Neurospora crassa NCU08344, 60s ribosomal protein

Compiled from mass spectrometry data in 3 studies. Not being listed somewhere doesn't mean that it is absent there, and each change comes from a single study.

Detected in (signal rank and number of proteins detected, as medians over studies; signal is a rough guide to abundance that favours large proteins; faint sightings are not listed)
cultured cells	#120 of 3200 (2 studies, 57 to 180)
mycelium	#660 of 3600 (1 study)
conidia	#800 of 3600 (1 study)